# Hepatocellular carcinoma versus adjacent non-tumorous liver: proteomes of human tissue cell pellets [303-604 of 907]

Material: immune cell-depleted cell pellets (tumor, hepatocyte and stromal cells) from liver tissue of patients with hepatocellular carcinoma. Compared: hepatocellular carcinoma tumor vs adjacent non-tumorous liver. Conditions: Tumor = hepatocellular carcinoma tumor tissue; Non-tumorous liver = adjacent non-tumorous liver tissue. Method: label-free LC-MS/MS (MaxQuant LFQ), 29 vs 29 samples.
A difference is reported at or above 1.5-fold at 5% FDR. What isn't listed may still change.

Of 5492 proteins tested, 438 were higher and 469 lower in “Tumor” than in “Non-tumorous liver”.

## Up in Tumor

| Gene name | Protein | Factor | q |
| --- | --- | --- | --- |
| SLC39A9 | Zinc transporter ZIP9 | 2.4× | 0.0001 |
| RBP7 | Retinoid-binding protein 7 | 2.4× | 0.01 |
| OS9 | Protein OS-9 | 2.4× | 0.008 |
| MRPS35 | Small ribosomal subunit protein mS35 | 2.3× | 0.001 |
| ISCU | Iron-sulfur cluster assembly enzyme ISCU | 2.3× | 0.006 |
| IKBIP | Inhibitor of nuclear factor kappa-B kinase-interacting protein | 2.3× | 0.007 |
| SOAT1 | Sterol O-acyltransferase 1 | 2.3× | 0.01 |
| SUN2 | SUN domain-containing protein 2 | 2.3× | 0.004 |
| TOR1AIP2 | Torsin-1A-interacting protein 2 | 2.3× | 0.002 |
| NPL | N-acetylneuraminate lyase | 2.3× | 0.002 |
| MRPS26 | Small ribosomal subunit protein mS26 | 2.3× | 0.008 |
| TIMM17B | Mitochondrial import inner membrane translocase subunit Tim17-B | 2.3× | 0.02 |
| MRPS11 | Small ribosomal subunit protein uS11m | 2.3× | 0.006 |
| PEX11B | Peroxisomal membrane protein 11B | 2.3× | 0.0005 |
| ERLEC1 | Endoplasmic reticulum lectin 1 | 2.3× | 0.0005 |
| TMX3 | Protein disulfide-isomerase TMX3 | 2.3× | 0.01 |
| MRPL16 | Large ribosomal subunit protein uL16m | 2.3× | 0.006 |
| MRPS27 | Small ribosomal subunit protein mS27 | 2.3× | 0.0005 |
| CLTA | Clathrin light chain A | 2.3× | 0.003 |
| GOLIM4 | Golgi integral membrane protein 4 | 2.3× | 0.02 |
| PXMP4 | Peroxisomal membrane protein 4 | 2.3× | 0.04 |
| ARSA | Arylsulfatase A | 2.3× | 0.02 |
| EBNA1BP2 | Probable rRNA-processing protein EBP2 | 2.3× | 0.009 |
| CKAP4 | Cytoskeleton-associated protein 4 | 2.3× | 5e-05 |
| TIMMDC1 | Complex I assembly factor TIMMDC1, mitochondrial | 2.3× | 0.0001 |
| TM9SF4 | Transmembrane 9 superfamily member 4 | 2.3× | 3e-05 |
| CLN3 | Battenin | 2.3× | 0.01 |
| VCPIP1 | Deubiquitinating protein VCPIP1 | 2.2× | 0.005 |
| MRPL58 | Large ribosomal subunit protein mL62 | 2.2× | 0.002 |
| PES1 | Pescadillo homolog | 2.2× | 0.005 |
| PREX1 | Phosphatidylinositol 3,4,5-trisphosphate-dependent Rac exchanger 1 protein | 2.2× | 0.02 |
| HTRA1 | Serine protease HTRA1 | 2.2× | 0.02 |
| COLGALT1 | Procollagen galactosyltransferase 1 | 2.2× | 0.003 |
| ASPH | Aspartyl/asparaginyl beta-hydroxylase | 2.2× | 0.002 |
| MVP | Major vault protein | 2.2× | 0.004 |
| UQCC1 | Ubiquinol-cytochrome c reductase complex assembly factor 1 | 2.2× | 0.003 |
| NOL9 | Polynucleotide 5'-hydroxyl-kinase NOL9 | 2.2× | 0.001 |
| FAM3C | Protein FAM3C | 2.2× | 0.002 |
| PLBD2 | Putative phospholipase B-like 2 | 2.2× | 0.0006 |
| PWP2 | Periodic tryptophan protein 2 homolog | 2.2× | 0.04 |
| NPM1 | Nucleophosmin | 2.2× | 9e-05 |
| MRPS22 | Small ribosomal subunit protein mS22 | 2.2× | 0.0003 |
| MRPS10 | Small ribosomal subunit protein uS10m | 2.2× | 0.01 |
| SMYD2 | N-lysine methyltransferase SMYD2 | 2.2× | 0.05 |
| PTCD3 | Small ribosomal subunit protein mS39 | 2.2× | 0.002 |
| SLC30A1 | Proton-coupled zinc antiporter SLC30A1 | 2.2× | 0.04 |
| IDUA | Alpha-L-iduronidase | 2.2× | 0.02 |
| MRPS14 | Small ribosomal subunit protein uS14m | 2.2× | 0.02 |
| GTPBP6 | Putative GTP-binding protein 6 | 2.2× | 0.03 |
| KIF2A | Kinesin-like protein KIF2A | 2.2× | 0.04 |
| YIPF3 | Protein YIPF3 | 2.2× | 0.004 |
| CD46 | Membrane cofactor protein | 2.2× | 0.01 |
| ARHGEF2 | Rho guanine nucleotide exchange factor 2 | 2.2× | 0.008 |
| STK4 | Serine/threonine-protein kinase 4 | 2.2× | 0.005 |
| MRPL3 | Large ribosomal subunit protein uL3m | 2.2× | 0.0006 |
| AGPS | Alkyldihydroxyacetonephosphate synthase, peroxisomal | 2.2× | 2e-05 |
| NUCB2 | Nucleobindin-2 | 2.2× | 0.003 |
| IFI30 | Gamma-interferon-inducible lysosomal thiol reductase | 2.2× | 0.004 |
| MRPS2 | Small ribosomal subunit protein uS2m | 2.2× | 0.006 |
| MRTO4 | mRNA turnover protein 4 homolog | 2.2× | 0.009 |
| TRMT1L | tRNA (guanine(27)-N(2))-dimethyltransferase | 2.2× | 0.006 |
| COG3 | Conserved oligomeric Golgi complex subunit 3 | 2.2× | 0.02 |
| POLR2K | DNA-directed RNA polymerases I, II, and III subunit RPABC4 | 2.2× | 0.02 |
| TMEM70 | Transmembrane protein 70, mitochondrial | 2.1× | 0.002 |
| LAMTOR5 | Ragulator complex protein LAMTOR5 | 2.1× | 0.0004 |
| TMPO | Lamina-associated polypeptide 2, isoform alpha | 2.1× | 0.002 |
| MAN1B1 | Endoplasmic reticulum mannosyl-oligosaccharide 1,2-alpha-mannosidase | 2.1× | 0.02 |
| TOMM40 | Mitochondrial import receptor subunit TOM40 homolog | 2.1× | 0.0003 |
| ERGIC3 | Endoplasmic reticulum-Golgi intermediate compartment protein 3 | 2.1× | 0.02 |
| TOMM22 | Mitochondrial import receptor subunit TOM22 homolog | 2.1× | 0.002 |
| SF3B2 | Splicing factor 3B subunit 2 | 2.1× | 0.01 |
| CLN5 | Bis(monoacylglycero)phosphate synthase CLN5 | 2.1× | 0.03 |
| MRPS18B | Small ribosomal subunit protein mS40 | 2.1× | 0.04 |
| DPP4 | Dipeptidyl peptidase 4 | 2.1× | 5e-05 |
| TRIP12 | E3 ubiquitin-protein ligase TRIP12 | 2.1× | 0.0009 |
| FASTKD2 | FAST kinase domain-containing protein 2, mitochondrial | 2.1× | 0.03 |
| DDX24 | ATP-dependent RNA helicase DDX24 | 2.1× | 0.01 |
| PAK1IP1 | p21-activated protein kinase-interacting protein 1 | 2.1× | 0.05 |
| SSBP1 | Single-stranded DNA-binding protein, mitochondrial | 2.1× | 0.0006 |
| SMCHD1 | Structural maintenance of chromosomes flexible hinge domain-containing protein 1 | 2.1× | 0.008 |
| ST3GAL1 | CMP-N-acetylneuraminate-beta-galactosamide-alpha-2,3-sialyltransferase 1 | 2.1× | 0.005 |
| LAMC1 | Laminin subunit gamma-1 | 2.1× | 0.05 |
| MRPS31 | Small ribosomal subunit protein mS31 | 2.1× | 0.006 |
| GNS | N-acetylglucosamine-6-sulfatase | 2.1× | 0.0008 |
| VARS2 | Valine--tRNA ligase, mitochondrial | 2.1× | 0.04 |
| MRPL44 | Large ribosomal subunit protein mL44 | 2.1× | 0.01 |
| HLA-A | HLA class I histocompatibility antigen, A alpha chain | 2.1× | 0.0006 |
| NUP43 | Nucleoporin Nup43 | 2.1× | 0.005 |
| SIRPA/SIRPB1 | Tyrosine-protein phosphatase non-receptor type substrate 1 | 2.1× | 0.03 |
| NBN | Nibrin | 2.1× | 0.02 |
| DARS2 | Aspartate--tRNA ligase, mitochondrial | 2.1× | 0.0001 |
| PFDN6 | Prefoldin subunit 6 | 2× | 0.003 |
| MANF | Mesencephalic astrocyte-derived neurotrophic factor | 2× | 0.005 |
| NAT10 | RNA cytidine acetyltransferase | 2× | 0.005 |
| NPTN | Neuroplastin | 2× | 0.01 |
| PALLD | Palladin | 2× | 0.02 |
| EMC3 | ER membrane protein complex subunit 3 | 2× | 0.003 |
| MRPS17 | Small ribosomal subunit protein uS17m | 2× | 0.02 |
| EMC1 | ER membrane protein complex subunit 1 | 2× | 0.0004 |
| DNAJC3 | DnaJ homolog subfamily C member 3 | 2× | 0.002 |
| HSPH1 | Heat shock protein 105 kDa | 2× | 0.002 |
| MTA2 | Metastasis-associated protein MTA2 | 2× | 0.009 |
| B4GALT7 | Beta-1,4-galactosyltransferase 7 | 2× | 0.007 |
| MRPL43 | Large ribosomal subunit protein mL43 | 2× | 0.002 |
| EMC2 | ER membrane protein complex subunit 2 | 2× | 0.002 |
| PRUNE1 | Exopolyphosphatase PRUNE1 | 2× | 0.03 |
| RALY | RNA-binding protein Raly | 2× | 0.001 |
| PLPP1 | Phospholipid phosphatase 1 | 2× | 0.03 |
| RARRES2 | Retinoic acid receptor responder protein 2 | 2× | 0.008 |
| DPM1 | Dolichol-phosphate mannosyltransferase subunit 1 | 2× | 0.0003 |
| DYSF | Dysferlin | 2× | 0.003 |
| NOP2 | 28S rRNA (cytosine(4447)-C(5))-methyltransferase | 2× | 0.02 |
| EDC4 | Enhancer of mRNA-decapping protein 4 | 2× | 0.002 |
| F5 | Coagulation factor V | 2× | 0.04 |
| FABP5 | Fatty acid-binding protein 5 | 2× | 0.004 |
| SLC17A5 | Sialin | 2× | 0.03 |
| SERPINH1 | Serpin H1 | 2× | 0.0002 |
| ITGAM | Integrin alpha-M | 2× | 0.02 |
| CD74 | HLA class II histocompatibility antigen gamma chain | 1.9× | 0.02 |
| TES | Testin | 1.9× | 0.007 |
| PHF6 | PHD finger protein 6 | 1.9× | 0.02 |
| HTATIP2 | Protein HTATIP2 | 1.9× | 0.0005 |
| STIM1 | Stromal interaction molecule 1 | 1.9× | 0.003 |
| UTP14A | U3 small nucleolar RNA-associated protein 14 homolog A | 1.9× | 0.03 |
| MRPL13 | Large ribosomal subunit protein uL13m | 1.9× | 0.0005 |
| WDR11 | WD repeat-containing protein 11 | 1.9× | 0.02 |
| TIMM23/TIMM23B | Mitochondrial import inner membrane translocase subunit Tim23 | 1.9× | 0.01 |
| TM9SF1 | Transmembrane 9 superfamily member 1 | 1.9× | 0.003 |
| COA3 | Cytochrome c oxidase assembly factor 3 homolog, mitochondrial | 1.9× | 0.005 |
| HCCS | Holocytochrome c-type synthase | 1.9× | 0.003 |
| FBL | rRNA 2'-O-methyltransferase fibrillarin | 1.9× | 0.0004 |
| OSBPL8 | Oxysterol-binding protein-related protein 8 | 1.9× | 0.005 |
| MCUR1 | Mitochondrial calcium uniporter regulator 1 | 1.9× | 0.008 |
| ADPGK | ADP-dependent glucokinase | 1.9× | 0.0004 |
| TFB2M | Dimethyladenosine transferase 2, mitochondrial | 1.9× | 0.03 |
| HLA-F | HLA class I histocompatibility antigen, alpha chain F | 1.9× | 0.04 |
| UTP15 | U3 small nucleolar RNA-associated protein 15 homolog | 1.9× | 0.002 |
| CEMIP2 | Cell surface hyaluronidase CEMIP2 | 1.9× | 0.007 |
| SEPTIN1 | Septin-1 | 1.9× | 0.04 |
| LGALS3 | Galectin-3 | 1.9× | 0.02 |
| WDR36 | WD repeat-containing protein 36 | 1.9× | 0.03 |
| ZMPSTE24 | CAAX prenyl protease 1 homolog | 1.9× | 0.001 |
| TOR1AIP1 | Torsin-1A-interacting protein 1 | 1.9× | 0.003 |
| GMPS | GMP synthase [glutamine-hydrolyzing] | 1.9× | 0.02 |
| HLA-C | HLA class I histocompatibility antigen, C alpha chain | 1.9× | 0.02 |
| HNRNPDL | Heterogeneous nuclear ribonucleoprotein D-like | 1.9× | 0.02 |
| ACSM1 | Acyl-coenzyme A synthetase ACSM1, mitochondrial | 1.9× | 0.02 |
| POLR2A | DNA-directed RNA polymerase II subunit RPB1 | 1.9× | 0.01 |
| SRPK1 | SRSF protein kinase 1 | 1.9× | 0.02 |
| TMEM43 | Transmembrane protein 43 | 1.9× | 0.004 |
| MRPL20 | Large ribosomal subunit protein bL20m | 1.9× | 0.01 |

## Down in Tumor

| Gene name | Protein | Factor | q |
| --- | --- | --- | --- |
| GSTA1 | Glutathione S-transferase A1 | 2.9× | 8e-05 |
| GLYCTK | Glycerate kinase | 2.9× | 0.0003 |
| PHYKPL | 5-phosphohydroxy-L-lysine phospho-lyase | 2.9× | 0.002 |
| HMGCS2 | Hydroxymethylglutaryl-CoA synthase, mitochondrial | 2.9× | 6e-06 |
| ANGPTL6 | Angiopoietin-related protein 6 | 2.9× | 0.001 |
| OGN | Mimecan | 2.9× | 0.03 |
| RBKS | Ribokinase | 2.9× | 0.0004 |
| GCHFR | GTP cyclohydrolase 1 feedback regulatory protein | 2.9× | 0.005 |
| PACSIN3 | Protein kinase C and casein kinase substrate in neurons protein 3 | 2.9× | 0.001 |
| SORD | Sorbitol dehydrogenase | 2.9× | 7e-05 |
| NAT8 | N-acetyltransferase 8 | 2.9× | 0.002 |
| RMDN2 | Regulator of microtubule dynamics protein 2 | 2.9× | 4e-05 |
| FMO5 | Flavin-containing monooxygenase 5 | 2.9× | 0.001 |
| AASS | Alpha-aminoadipic semialdehyde synthase, mitochondrial | 2.9× | 0.0009 |
| FAH | Fumarylacetoacetase | 2.9× | 3e-06 |
| ECHDC2 | Enoyl-CoA hydratase domain-containing protein 2, mitochondrial | 2.9× | 2e-05 |
| SPRYD4 | SPRY domain-containing protein 4 | 2.8× | 5e-07 |
| CYP3A5 | Cytochrome P450 3A5 | 2.8× | 0.002 |
| SLC22A7 | Solute carrier family 22 member 7 | 2.8× | 0.03 |
| COBLL1 | Cordon-bleu protein-like 1 | 2.8× | 0.009 |
| SCLY | Selenocysteine lyase | 2.8× | 0.0004 |
| MVD | Diphosphomevalonate decarboxylase | 2.8× | 0.0001 |
| SRD5A2 | 3-oxo-5-alpha-steroid 4-dehydrogenase 2 | 2.8× | 0.02 |
| HOGA1 | 4-hydroxy-2-oxoglutarate aldolase, mitochondrial | 2.8× | 0.0003 |
| RASA4/RASA4B | Ras GTPase-activating protein 4 | 2.8× | 0.003 |
| HSD17B2 | 17-beta-hydroxysteroid dehydrogenase type 2 | 2.8× | 0.003 |
| ACADS | Short-chain specific acyl-CoA dehydrogenase, mitochondrial | 2.8× | 2e-08 |
| UGT2B10 | UDP-glucuronosyltransferase 2B10 | 2.7× | 0.003 |
| COMT | Catechol O-methyltransferase | 2.7× | 1e-05 |
| PPBP | Platelet basic protein | 2.7× | 0.002 |
| AOX1 | Aldehyde oxidase | 2.7× | 0.0005 |
| NNMT | Nicotinamide N-methyltransferase | 2.7× | 0.003 |
| CA2 | Carbonic anhydrase 2 | 2.7× | 0.002 |
| XYLB | Xylulose kinase | 2.6× | 0.005 |
| HSD17B6 | 17-beta-hydroxysteroid dehydrogenase type 6 | 2.6× | 0.005 |
| FAHD2A/FAHD2B | Oxaloacetate tautomerase FAHD2A, mitochondrial | 2.6× | 0.0001 |
| TBC1D24 | TBC1 domain family member 24 | 2.6× | 0.004 |
| NMRK1 | Nicotinamide riboside kinase 1 | 2.6× | 0.01 |
| GOT1 | Aspartate aminotransferase, cytoplasmic | 2.6× | 4e-06 |
| TTPAL | Alpha-tocopherol transfer protein-like | 2.6× | 0.02 |
| LIPC | Hepatic triacylglycerol lipase | 2.6× | 0.04 |
| ACAT2 | Acetyl-CoA acetyltransferase, cytosolic | 2.6× | 7e-05 |
| IDNK | Probable gluconokinase | 2.6× | 0.007 |
| FABP3 | Fatty acid-binding protein, heart | 2.6× | 6e-05 |
| ACSL1 | Long-chain-fatty-acid--CoA ligase 1 | 2.5× | 5e-05 |
| MAT1A | S-adenosylmethionine synthase isoform type-1 | 2.5× | 0.002 |
| GCKR | Glucokinase regulatory protein | 2.5× | 0.008 |
| ACADL | Long-chain specific acyl-CoA dehydrogenase, mitochondrial | 2.5× | 0.006 |
| FCN2 | Ficolin-2 | 2.5× | 0.05 |
| SELENOO | Protein adenylyltransferase SelO, mitochondrial | 2.5× | 0.0003 |
| GBE1 | 1,4-alpha-glucan-branching enzyme | 2.5× | 0.001 |
| PKLR | Pyruvate kinase PKLR | 2.5× | 0.002 |
| GRHPR | Glyoxylate reductase/hydroxypyruvate reductase | 2.5× | 7e-06 |
| GSTT1 | Glutathione S-transferase theta-1 | 2.5× | 0.009 |
| GALT | Galactose-1-phosphate uridylyltransferase | 2.5× | 0.0008 |
| CYP2C18 | Cytochrome P450 2C18 | 2.5× | 0.04 |
| MVK | Mevalonate kinase | 2.5× | 0.003 |
| ARMT1 | Damage-control phosphatase ARMT1 | 2.5× | 0.001 |
| DCXR | L-xylulose reductase | 2.5× | 0.0009 |
| AKR1A1 | Aldo-keto reductase family 1 member A1 | 2.5× | 3e-06 |
| FGL2 | Fibroleukin | 2.5× | 0.05 |
| SUOX | Sulfite oxidase, mitochondrial | 2.5× | 0.003 |
| GCAT | 2-amino-3-ketobutyrate coenzyme A ligase, mitochondrial | 2.5× | 0.008 |
| PON3 | Serum paraoxonase/lactonase 3 | 2.4× | 0.001 |
| KYNU | Kynureninase | 2.4× | 0.02 |
| RABGGTA | Geranylgeranyl transferase type-2 subunit alpha | 2.4× | 0.002 |
| PTER | N-acetyltaurine hydrolase | 2.4× | 0.0004 |
| DPYS | Dihydropyrimidinase | 2.4× | 0.0001 |
| STARD5 | StAR-related lipid transfer protein 5 | 2.4× | 0.02 |
| ACOX2 | Peroxisomal acyl-coenzyme A oxidase 2 | 2.4× | 0.003 |
| CYP8B1 | 7-alpha-hydroxycholest-4-en-3-one 12-alpha-hydroxylase | 2.4× | 0.0003 |
| SLC22A9 | Organic anion transporter 7 | 2.4× | 0.03 |
| GYS1 | Glycogen [starch] synthase, muscle | 2.4× | 0.002 |
| SDSL | Serine dehydratase-like | 2.4× | 0.008 |
| PCK2 | Phosphoenolpyruvate carboxykinase [GTP], mitochondrial | 2.4× | 6e-05 |
| GYG2 | Glycogenin-2 | 2.4× | 0.008 |
| UGT2B7 | UDP-glucuronosyltransferase 2B7 | 2.4× | 0.003 |
| SLC22A1 | Solute carrier family 22 member 1 | 2.4× | 0.007 |
| SLC2A2 | Solute carrier family 2, facilitated glucose transporter member 2 | 2.4× | 0.0002 |
| CYP2J2 | Cytochrome P450 2J2 | 2.4× | 0.006 |
| AKR1C4 | Aldo-keto reductase family 1 member C4 | 2.4× | 0.03 |
| PARD3 | Partitioning defective 3 homolog | 2.4× | 0.01 |
| HNMT | Histamine N-methyltransferase | 2.3× | 0.0008 |
| SLC4A4 | Electrogenic sodium bicarbonate cotransporter 1 | 2.3× | 0.003 |
| CRYM | Ketimine reductase mu-crystallin | 2.3× | 0.0006 |
| ACSL5 | Long-chain-fatty-acid--CoA ligase 5 | 2.3× | 0.002 |
| STBD1 | Starch-binding domain-containing protein 1 | 2.3× | 0.008 |
| MTHFD1 | C-1-tetrahydrofolate synthase, cytoplasmic | 2.3× | 2e-06 |
| ABHD14B | Putative protein-lysine deacylase ABHD14B | 2.3× | 8e-06 |
| STARD10 | START domain-containing protein 10 | 2.3× | 0.007 |
| DDAH1 | N(G),N(G)-dimethylarginine dimethylaminohydrolase 1 | 2.3× | 0.0001 |
| PPM1A | Protein phosphatase 1A | 2.3× | 0.003 |
| GPX4 | Phospholipid hydroperoxide glutathione peroxidase GPX4 | 2.3× | 0.0003 |
| GSTO1 | Glutathione S-transferase omega-1 | 2.3× | 5e-05 |
| MEMO1 | Protein MEMO1 | 2.3× | 0.01 |
| CYP2D6/CYP2D7 | Cytochrome P450 2D6 | 2.3× | 0.002 |
| MMUT | Methylmalonyl-CoA mutase, mitochondrial | 2.3× | 0.002 |
| BCKDHB | 2-oxoisovalerate dehydrogenase subunit beta, mitochondrial | 2.3× | 6e-05 |
| MRC1 | Macrophage mannose receptor 1 | 2.3× | 0.0001 |
| VPS35L | VPS35 endosomal protein-sorting factor-like | 2.3× | 0.003 |
| MGLL | Monoglyceride lipase | 2.2× | 0.0006 |
| AFM | Afamin | 2.2× | 0.01 |
| ASGR2 | Asialoglycoprotein receptor 2 | 2.2× | 0.01 |
| RAB17 | Ras-related protein Rab-17 | 2.2× | 0.02 |
| PCYT2 | Ethanolamine-phosphate cytidylyltransferase | 2.2× | 0.004 |
| SULT2A1 | Sulfotransferase 2A1 | 2.2× | 0.0008 |
| SEPSECS | O-phosphoseryl-tRNA(Sec) selenium transferase | 2.2× | 0.002 |
| SLCO2B1 | Solute carrier organic anion transporter family member 2B1 | 2.2× | 0.03 |
| GALM | Galactose mutarotase | 2.2× | 0.0002 |
| RBBP9 | Serine hydrolase RBBP9 | 2.2× | 0.009 |
| SELENBP1 | Methanethiol oxidase | 2.2× | 0.002 |
| ETFDH | Electron transfer flavoprotein-ubiquinone oxidoreductase, mitochondrial | 2.2× | 9e-05 |
| SLC27A2 | Long-chain fatty acid transport protein 2 | 2.2× | 0.02 |
| IGHV3-74/IGHV3-66/IGHV3-53 | Immunoglobulin heavy variable 3-74 | 2.2× | 0.004 |
| SARDH | Sarcosine dehydrogenase, mitochondrial | 2.2× | 0.0001 |
| PTGR2 | Prostaglandin reductase 2 | 2.2× | 0.01 |
| IGHG2 | Immunoglobulin heavy constant gamma 2 | 2.1× | 0.003 |
| HOOK1 | Protein Hook homolog 1 | 2.1× | 0.003 |
| ANK3 | Ankyrin-3 | 2.1× | 0.05 |
| UCHL3 | Ubiquitin carboxyl-terminal hydrolase isozyme L3 | 2.1× | 0.002 |
| ACAA2 | 3-ketoacyl-CoA thiolase, mitochondrial | 2.1× | 0.0002 |
| G6PC1 | Glucose-6-phosphatase catalytic subunit 1 | 2.1× | 0.008 |
| PAPSS2 | Bifunctional 3'-phosphoadenosine 5'-phosphosulfate synthase 2 | 2.1× | 0.02 |
| ADH5 | Alcohol dehydrogenase class-3 | 2.1× | 6e-06 |
| ACADSB | Short/branched chain specific acyl-CoA dehydrogenase, mitochondrial | 2.1× | 0.0008 |
| CCS | Copper chaperone for superoxide dismutase | 2.1× | 0.009 |
| ACSM2A | Acyl-coenzyme A synthetase ACSM2A, mitochondrial | 2.1× | 0.03 |
| UFSP2 | Ufm1-specific protease 2 | 2.1× | 0.0006 |
| CYP4F3 | Cytochrome P450 4F3 | 2.1× | 0.02 |
| ARPC5L | Actin-related protein 2/3 complex subunit 5-like protein | 2.1× | 0.0005 |
| A2M | Alpha-2-macroglobulin | 2.1× | 0.0002 |
| TPMT | Thiopurine S-methyltransferase | 2.1× | 0.001 |
| KYAT1 | Kynurenine--oxoglutarate transaminase 1 | 2.1× | 0.0003 |
| CPS1 | Carbamoyl-phosphate synthase [ammonia], mitochondrial | 2.1× | 0.001 |
| STX17 | Syntaxin-17 | 2.1× | 0.008 |
| DAO | D-amino-acid oxidase | 2.1× | 0.005 |
| APOA1 | Apolipoprotein A-I | 2.1× | 6e-05 |
| MTTP | Microsomal triglyceride transfer protein large subunit | 2.1× | 0.003 |
| ABAT | 4-aminobutyrate aminotransferase, mitochondrial | 2× | 0.0004 |
| SORBS1 | Sorbin and SH3 domain-containing protein 1 | 2× | 0.03 |
| IGHG3 | Immunoglobulin heavy constant gamma 3 | 2× | 0.007 |
| PRDX6 | Peroxiredoxin-6 | 2× | 0.0003 |
| LHPP | Phospholysine phosphohistidine inorganic pyrophosphate phosphatase | 2× | 0.0003 |
| ALDH1L1 | Cytosolic 10-formyltetrahydrofolate dehydrogenase | 2× | 0.0009 |
| ASMTL | Probable bifunctional dTTP/UTP pyrophosphatase/methyltransferase protein | 2× | 0.0005 |
| ACYP2 | Acylphosphatase-2 | 2× | 0.02 |
| SPP2 | Secreted phosphoprotein 24 | 2× | 0.01 |
| IGKV1-5 | Immunoglobulin kappa variable 1-5 | 2× | 0.03 |
| ALDH1A2 | Retinal dehydrogenase 2 | 2× | 0.02 |
| ALAD | Delta-aminolevulinic acid dehydratase | 2× | 0.005 |
| RABEP1 | Rab GTPase-binding effector protein 1 | 2× | 0.03 |